# ZNF43 (Zinc finger protein 43) in Homo sapiens

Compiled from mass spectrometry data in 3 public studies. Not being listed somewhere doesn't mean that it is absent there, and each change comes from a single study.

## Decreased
- gefitinib-resistant HCC827/GR vs parental HCC827, in human HCC827 lung adenocarcinoma cells: 2.8-fold (n=3)
- day 1 vs day 0 of neuronal differentiation, in H9 human embryonic stem cells differentiating into induced neurons by NGN2 induction: 1.4-fold (n=2)
- day 2 vs day 0 of neuronal differentiation, in H9 human embryonic stem cells differentiating into induced neurons by NGN2 induction: 2-fold (n=2)
- day 4 vs day 0 of neuronal differentiation, in H9 human embryonic stem cells differentiating into induced neurons by NGN2 induction: 1.7-fold (n=2)
- day 6 vs day 0 of neuronal differentiation, in H9 human embryonic stem cells differentiating into induced neurons by NGN2 induction: 1.6-fold (n=2); this study has 3 more such comparisons

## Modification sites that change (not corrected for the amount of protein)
- S691 phosphorylation (P17038): USP7 inhibitor (2 h) vs untreated, in human retinal pigment epithelial cells: 2.7-fold higher (n=3)
- S691 phosphorylation (P17038): USP7 inhibitor (4 h) vs untreated, in human retinal pigment epithelial cells: 5.4-fold higher (n=2)